## Proteins co-purifying with C-terminally tagged ATG13 from human cells (anti-HA pull-down)

ATG13 bridges the ULK1 kinase to FIP200 (RB1CC1) and ATG101 in the complex that initiates autophagy. ATG13 carrying a C-terminal HA-miniTurbo tag was pulled down with anti-HA antibodies from SILAC-labelled human cells and compared with an HA-miniTurbo-GFP control pull-down.

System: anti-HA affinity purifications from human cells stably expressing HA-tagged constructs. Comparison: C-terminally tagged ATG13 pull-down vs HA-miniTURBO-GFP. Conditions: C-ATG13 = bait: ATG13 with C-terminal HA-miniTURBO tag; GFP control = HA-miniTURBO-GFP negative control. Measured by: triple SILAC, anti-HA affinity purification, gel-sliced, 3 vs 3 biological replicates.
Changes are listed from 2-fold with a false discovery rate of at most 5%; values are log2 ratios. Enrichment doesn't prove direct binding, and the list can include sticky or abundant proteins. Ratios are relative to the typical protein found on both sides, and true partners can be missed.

Of 538 proteins compared, 26 were enriched.

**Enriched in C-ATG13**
ATP-dependent 6-phosphofructokinase, muscle type (PFKM): +3.5, 3/3 agree, q=0.03; Autophagy-related protein 13 (ATG13): +3.4, 3/3 agree, q=0.0001; RB1-inducible coiled-coil protein 1 (RB1CC1): +3.1, 3/3 agree, q=0.0001; Ubiquitin-associated and SH3 domain-containing protein B (UBASH3B): +2.8, 3/3 agree, q=0.02; Filamin A-interacting protein 1-like (FILIP1L): +2.8, 3/3 agree, q=0.03; Autophagy-related protein 101 (ATG101): +2.7, 3/3 agree, q=0.01; Heat shock cognate 71 kDa protein (HSPA8): +2.7, 3/3 agree, q=0.0003; Cell cycle progression protein 1 (CCPG1): +2.5, 3/3 agree, q=0.0009; Heat shock 70 kDa protein 1B (HSPA1B/HSPA1A): +2.4, 3/3 agree, q=0.0003; Heat shock 70 kDa protein 6 (HSPA6/HSPA7): +2.3, 3/3 agree, q=0.0003; Ubiquitin-ribosomal protein eS31 fusion protein (RPS27A/UBB/UBC): +2.2, 3/3 agree, q=0.0003; E3 ubiquitin-protein ligase HUWE1 (HUWE1): +2.0, 3/3 agree, q=0.02; Serine/threonine-protein kinase ULK1 (ULK1): +1.9, 3/3 agree, q=0.03; BAG family molecular chaperone regulator 2 (BAG2): +1.7, 3/3 agree, q=0.03; Procollagen-lysine,2-oxoglutarate 5-dioxygenase 1 (PLOD1): +1.6, 3/3 agree, q=0.01; Large proline-rich protein BAG6 (BAG6): +1.6, 3/3 agree, q=0.03; Replication protein A 70 kDa DNA-binding subunit (RPA1): +1.6, 3/3 agree, q=0.03; Ferritin heavy chain (FTH1): +1.5, 3/3 agree, q=0.04; BAG family molecular chaperone regulator 5 (BAG5): +1.5, 3/3 agree, q=0.005; DnaJ homolog subfamily C member 7 (DNAJC7): +1.5, 3/3 agree, q=0.01; E3 ubiquitin-protein ligase CHIP (STUB1): +1.5, 3/3 agree, q=0.04; DnaJ homolog subfamily A member 1 (DNAJA1): +1.4, 3/3 agree, q=0.03; Heat shock protein 105 kDa (HSPH1): +1.3, 3/3 agree, q=0.009; Heat shock 70 kDa protein 4 (HSPA4): +1.2, 3/3 agree, q=0.02; DNA-directed RNA polymerase II subunit RPB2 (POLR2B): +1.2, 3/3 agree, q=0.04; Stress-70 protein, mitochondrial (HSPA9): +1.1, 3/3 agree, q=0.01.

FIP200, ATG101 and ULK1 co-purify with the bait, together with the FIP200-binding receptor CCPG1. Hsp70 chaperones and their regulators (BAG2, BAG5, BAG6, CHIP/STUB1, DNAJ proteins) and the ubiquitin ligase HUWE1 are also enriched, which may partly reflect handling of an overexpressed bait.